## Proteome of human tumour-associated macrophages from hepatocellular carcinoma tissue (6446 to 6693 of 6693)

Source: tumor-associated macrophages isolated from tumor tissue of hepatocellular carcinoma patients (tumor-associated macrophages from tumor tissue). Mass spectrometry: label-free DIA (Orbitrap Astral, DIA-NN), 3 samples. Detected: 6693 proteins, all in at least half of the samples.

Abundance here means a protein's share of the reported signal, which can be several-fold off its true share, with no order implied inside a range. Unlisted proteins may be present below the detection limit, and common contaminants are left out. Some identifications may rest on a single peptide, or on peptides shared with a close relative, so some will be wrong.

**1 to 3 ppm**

| Gene name | Description |
| --- | --- |
| A0A1W2PRX2 | Adenylosuccinate lyase |
| A0A6Q8PF18 | Tripartite motif-containing protein 2 |
| AHCYL2 | Adenosylhomocysteinase 3 |
| AKT2 | RAC-beta serine/threonine-protein kinase |
| ANGEL2 | Protein angel homolog 2 |
| ANKRD13A | Ankyrin repeat domain-containing protein 13A |
| ANKRD27 | Ankyrin repeat domain-containing protein 27 |
| ARFGEF2 | Brefeldin A-inhibited guanine nucleotide-exchange protein 2 |
| ARFIP2 | Arfaptin-2 |
| ARHGEF11 | Rho guanine nucleotide exchange factor 11 |
| ARID5B | AT-rich interactive domain-containing protein 5B |
| ASMTL | Probable bifunctional dTTP/UTP pyrophosphatase/methyltransferase protein |
| ATF2 | Cyclic AMP-dependent transcription factor ATF-2 |
| ATF6 | Cyclic AMP-dependent transcription factor ATF-6 alpha |
| ATG13 | Autophagy-related protein 13 |
| AXL | Tyrosine-protein kinase receptor UFO |
| BET1 | BET1 homolog |
| BICD1 | Protein bicaudal D homolog 1 |
| BIRC5 | Baculoviral IAP repeat-containing protein 5 |
| BLM | RecQ-like DNA helicase BLM |
| BLOC1S3 | Biogenesis of lysosome-related organelles complex 1 subunit 3 |
| BLOC1S5 | Biogenesis of lysosome-related organelles complex 1 subunit 5 |
| BRPF3 | Bromodomain and PHD finger-containing protein 3 |
| BSDC1 | BSD domain-containing protein 1 |
| C15orf38-AP3S2 | Arpin |
| C16orf96 | Uncharacterized protein C16orf96 |
| C1orf198 | Uncharacterized protein C1orf198 |
| CCDC50 | Coiled-coil domain-containing protein 50 |
| CDCA2 | Cell division cycle-associated protein 2 |
| CDK5RAP1 | Mitochondrial tRNA methylthiotransferase CDK5RAP1 |
| CERS5 | Ceramide synthase 5 |
| CHST14 | Carbohydrate sulfotransferase 14 |
| CLASP2 | Cytoplasmic linker associated protein 2 |
| CLN3 | Battenin |
| CLSTN1 | Calsyntenin-1 |
| CNOT6 | CCR4-NOT transcription complex subunit 6 |
| COG6 | Conserved oligomeric Golgi complex subunit 6 |
| COG8 | Conserved oligomeric Golgi complex subunit 8 |
| COL7A1 | Collagen alpha-1(VII) chain |
| CPEB2 | Cytoplasmic polyadenylation element-binding protein 2 |
| CRYAB | Crystallin alpha B |
| CTSO | Cathepsin O |
| CXXC5 | CXXC-type zinc finger protein 5 |
| DCAF6 | DDB1- and CUL4-associated factor 6 |
| DDHD1 | Phospholipase DDHD1 |
| DDHD2 | Triacylglycerol hydrolase DDHD2 |
| DHX40 | Probable ATP-dependent RNA helicase DHX40 |
| DNAJC21 | DnaJ homolog subfamily C member 21 |
| DUS4L-BCAP29 | DUS4L-BCAP29 readthrough |
| E2F3 | Transcription factor E2F3 |
| EEF2K | Eukaryotic elongation factor 2 kinase |
| EFEMP1 | EGF-containing fibulin-like extracellular matrix protein 1 |
| EIF4ENIF1 | Eukaryotic translation initiation factor 4E transporter |
| ENGASE | Cytosolic endo-beta-N-acetylglucosaminidase |
| ERF | ETS domain-containing transcription factor ERF |
| ERG28 | Ergosterol biosynthetic protein 28 homolog |
| EXOG | Nuclease EXOG, mitochondrial |
| FAM114A1 | Protein NOXP20 |
| FAM219B | Protein FAM219B |
| FBXL20 | F-box/LRR-repeat protein 20 |
| FLYWCH1 | FLYWCH-type zinc finger-containing protein 1 |
| FXYD5 | FXYD domain-containing ion transport regulator 5 |
| FYN | Tyrosine-protein kinase Fyn |
| GBA2 | Non-lysosomal glucosylceramidase |
| GDPGP1 | GDP-D-glucose phosphorylase 1 |
| GINS4 | DNA replication complex GINS protein SLD5 |
| GLCE | D-glucuronyl C5-epimerase |
| GMPR | GMP reductase 1 |
| GON4L | GON-4-like protein |
| H2AZ2 | Histone H2A |
| H2BC13 | Histone H2B type 1-L |
| HAUS3 | HAUS augmin-like complex subunit 3 |
| HAUS8 | HAUS augmin-like complex subunit 8 |
| HDAC9 | Histone deacetylase 9 |
| HIVEP1 | HIVEP zinc finger 1 |
| HMGN2 | Non-histone chromosomal protein HMG-17 |
| HS3ST3B1 | Heparan sulfate glucosamine 3-O-sulfotransferase 3B1 |
| HSP90AA5P | Putative heat shock protein HSP 90-alpha A5 |
| INPP5A | Inositol polyphosphate-5-phosphatase A |
| ITM2C | Integral membrane protein 2C |
| KANK1 | KN motif and ankyrin repeat domain-containing protein 1 |
| KANSL3 | KAT8 regulatory NSL complex subunit 3 |
| KDM5B | Lysine-specific demethylase 5B |
| KDM6B | Lysine-specific demethylase 6B |
| KIFC1 | Kinesin-like protein KIFC1 |
| KLF13 | Krueppel-like factor 13 |
| KLHDC4 | Kelch domain-containing protein 4 |
| KMT2A | Histone-lysine N-methyltransferase 2A |
| LCLAT1 | Lysocardiolipin acyltransferase 1 |
| LILRA2 | Leukocyte immunoglobulin-like receptor subfamily A member 2 |
| LMBRD1 | Lysosomal cobalamin transport escort protein LMBD1 |
| LRRC14 | Leucine-rich repeat-containing protein 14 |
| LTN1 | E3 ubiquitin-protein ligase listerin |
| LZTR1 | Leucine-zipper-like transcriptional regulator 1 |
| MAP3K2 | Mitogen-activated protein kinase kinase kinase 2 |
| MARCHF2 | E3 ubiquitin-protein ligase MARCHF2 |
| MARK2 | non-specific serine/threonine protein kinase |
| MBIP | MAP3K12-binding inhibitory protein 1 |
| MCRS1 | Microspherule protein 1 |
| MED21 | Mediator of RNA polymerase II transcription subunit 21 |
| MED27 | Mediator of RNA polymerase II transcription subunit 27 |
| MED30 | Mediator of RNA polymerase II transcription subunit 30 |
| MEGF8 | Multiple epidermal growth factor-like domains protein 8 |
| MFSD6 | Major facilitator superfamily domain-containing protein 6 |
| MGMT | Methylated-DNA--protein-cysteine methyltransferase |
| MGRN1 | E3 ubiquitin-protein ligase MGRN1 |
| MICAL3 | [F-actin]-monooxygenase MICAL3 |
| MLX | Max-like protein X |
| MMS19 | MMS19 nucleotide excision repair protein homolog |
| MPZL1 | Myelin protein zero-like protein 1 |
| MST1 | Hepatocyte growth factor-like protein |
| MT-ND4 | NADH-ubiquinone oxidoreductase chain 4 |
| MTMR14 | Phosphatidylinositol-3,5-bisphosphate 3-phosphatase MTMR14 |
| MTMR9 | Myotubularin-related protein 9 |
| MTNAP1 | Mitochondrial nucleoid-associated protein 1 |
| MTUS1 | Microtubule-associated tumor suppressor 1 |
| MX1 | MX dynamin like GTPase 1 |
| NCAM1 | Neural cell adhesion molecule 1 |
| NCAPG2 | Condensin-2 complex subunit G2 |
| NCOA2 | Nuclear receptor coactivator 2 |
| NDST2 | Bifunctional heparan sulfate N-deacetylase/N-sulfotransferase 2 |
| NFAT5 | Nuclear factor of activated T-cells 5 |
| NFATC2 | Nuclear factor of activated T-cells, cytoplasmic 2 |
| NFX1 | Transcriptional repressor NF-X1 |
| NIPA2 | Magnesium transporter NIPA2 |
| NPAT | Protein NPAT |
| NR1H2 | Oxysterols receptor LXR-beta |
| NR2C2AP | Nuclear receptor 2C2-associated protein |
| NUDT7 | Peroxisomal coenzyme A diphosphatase NUDT7 |
| OBI1 | ORC ubiquitin ligase 1 |
| PAK4 | Serine/threonine-protein kinase PAK 4 |
| PAXIP1 | PAX-interacting protein 1 |
| PDSS1 | All trans-polyprenyl-diphosphate synthase PDSS1 |
| PGS1 | CDP-diacylglycerol--glycerol-3-phosphate 3-phosphatidyltransferase, mitochondrial |
| PIGU | GPI-anchor transamidase component PIGU |
| PIKFYVE | 1-phosphatidylinositol 3-phosphate 5-kinase |
| PJA1 | E3 ubiquitin-protein ligase Praja-1 |
| PKIB | cAMP-dependent protein kinase inhibitor beta |
| POGLUT2 | Protein O-glucosyltransferase 2 |
| PON1 | Serum paraoxonase/arylesterase 1 |
| PPP1R2B | Protein phosphatase inhibitor 2 family member B |
| PPP1R3D | Protein phosphatase 1 regulatory subunit 3D |
| PPTC7 | Protein phosphatase PTC7 homolog |
| PRKACB | cAMP-dependent protein kinase catalytic subunit beta |
| PSEN2 | Presenilin 2 |
| RAF1 | RAF proto-oncogene serine/threonine-protein kinase |
| RAPH1 | Ras association (RalGDS/AF-6) and pleckstrin homology domains 1 |
| RASSF1 | Ras association domain-containing protein 1 |
| RCCD1 | RCC1 domain-containing protein 1 |
| RECK | Reversion-inducing cysteine-rich protein with Kazal motifs |
| RETREG2 | Reticulophagy regulator 2 |
| RGP1 | RAB6A-GEF complex partner protein 2 |
| RNASEH1 | Ribonuclease H1 |
| RNF25 | E3 ubiquitin-protein ligase RNF25 |
| RPP25L | Ribonuclease P protein subunit p25-like protein |
| SARAF | Store-operated calcium entry-associated regulatory factor |
| SC5D | Lathosterol oxidase |
| SCAP | Sterol regulatory element-binding protein cleavage-activating protein |
| SCMH1 | Polycomb protein SCMH1 |
| SECISBP2L | Selenocysteine insertion sequence-binding protein 2-like |
| SELENOK | Selenoprotein K |
| SENP1 | Sentrin-specific protease 1 |
| SERPINA1 | Alpha-1-antitrypsin |
| SH3RF1 | E3 ubiquitin-protein ligase SH3RF1 |
| SHARPIN | Sharpin |
| SLC25A17 | Peroxisomal membrane protein PMP34 |
| SLC29A1 | Equilibrative nucleoside transporter 1 |
| SLC35B3 | Adenosine 3'-phospho 5'-phosphosulfate transporter 2 |
| SLC36A4 | Neutral amino acid uniporter 4 |
| SLC39A11 | Zinc transporter ZIP11 |
| SLC66A3 | Solute carrier family 66 member 3 |
| SLC7A6 | Y+L amino acid transporter 2 |
| SMG8 | Nonsense-mediated mRNA decay factor SMG8 |
| SMYD5 | Protein-lysine N-trimethyltransferase SMYD5 |
| SPC24 | Kinetochore protein Spc24 |
| SREBF2 | Sterol regulatory element-binding protein 2 |
| SRR | Serine racemase |
| SSBP4 | Single-stranded DNA-binding protein 4 |
| STAR | Steroidogenic acute regulatory protein, mitochondrial |
| STEAP1 | STEAP1 protein |
| STK32C | Serine/threonine-protein kinase 32C |
| STX11 | Syntaxin-11 |
| TAF3 | Transcription initiation factor TFIID subunit 3 |
| TASOR2 | Protein TASOR 2 |
| TBCD | Tubulin-specific chaperone D |
| THAP12 | 52 kDa repressor of the inhibitor of the protein kinase |
| TMBIM1 | Protein lifeguard 3 |
| TMCC3 | Transmembrane and coiled-coil domain protein 3 |
| TMEM120A | Transmembrane protein 120A |
| TMEM126B | Complex I assembly factor TMEM126B, mitochondrial |
| TMEM17 | Transmembrane protein 17 |
| TMEM219 | Insulin-like growth factor-binding protein 3 receptor |
| TMEM223 | Transmembrane protein 223 |
| TMEM38B | Trimeric intracellular cation channel type B |
| TMEM94 | Transmembrane protein 94 |
| TRMT13 | tRNA:m(4)X modification enzyme TRM13 homolog |
| TSC2 | TSC complex subunit 2 |
| TTC3 | E3 ubiquitin-protein ligase TTC3 |
| TUSC1 | Tumor suppressor candidate gene 1 protein |
| UBR3 | E3 ubiquitin-protein ligase UBR3 |
| UNK | RING finger protein unkempt homolog |
| UPRT | Uracil phosphoribosyltransferase homolog |
| URM1 | Ubiquitin-related modifier 1 |
| USP32 | Ubiquitin carboxyl-terminal hydrolase 32 |
| VAMP4 | Vesicle-associated membrane protein 4 |
| VPS53 | Vacuolar protein sorting-associated protein 53 homolog |
| WASL | Actin nucleation-promoting factor WASL |
| WDR62 | WD repeat domain 62 |
| WDR7 | WD repeat-containing protein 7 |
| ZBTB1 | Zinc finger and BTB domain-containing protein 1 |
| ZBTB33 | Transcriptional regulator Kaiso |
| ZC3H7A | Zinc finger CCCH domain-containing protein 7A |
| ZDHHC18 | Palmitoyltransferase ZDHHC18 |
| ZEB1 | Zinc finger E-box-binding homeobox 1 |
| ZFX | Zinc finger X-chromosomal protein |
| ZMIZ2 | Zinc finger MIZ domain-containing protein 2 |
| ZNF131 | Zinc finger protein 131 |
| ZNF316 | Zinc finger protein 316 |
| ZNF317 | Zinc finger protein 317 |
| ZNF428 | Zinc finger protein 428 |
| ZNF574 | Zinc finger protein 574 |
| ZNF646 | Zinc finger protein 646 |
| ZNHIT2 | Zinc finger HIT domain-containing protein 2 |

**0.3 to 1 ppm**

| Gene name | Protein |
| --- | --- |
| ARL2BP | ADP-ribosylation factor-like protein 2-binding protein |
| C1orf174 | UPF0688 protein C1orf174 |
| CITED2 | Cbp/p300-interacting transactivator 2 |
| DTNB | Dystrobrevin |
| DVL2 | Dishevelled segment polarity protein 2 |
| EPM2A | Laforin, isoform 9 |
| IMPACT | Protein IMPACT |
| MANBAL | Protein MANBAL |
| MVB12B | Multivesicular body subunit 12B |
| MYOC | Myocilin |
| OTX1 | Homeobox protein OTX1 |
| PEX16 | Peroxisomal membrane protein PEX16 |
| POU4F2 | POU domain, class 4, transcription factor 2 |
| PROSER3 | Proline and serine rich 3 |
| PWWP3A | PWWP domain-containing DNA repair factor 3A |
| REV1 | DNA repair protein REV1 |
| RND3 | Rho-related GTP-binding protein RhoE |
| SENP6 | Sentrin-specific protease 6 |
| SFI1 | Protein SFI1 homolog |
| SMDT1 | Essential MCU regulator, mitochondrial |
| TBC1D16 | TBC1 domain family member 16 |
| TGFBRAP1 | Transforming growth factor-beta receptor-associated protein 1 |
| TRPM3 | Transient receptor potential cation channel subfamily M member 3 |
| TSPAN31 | Tetraspanin-31 |
| WIPF3 | WAS/WASL-interacting protein family member 3 |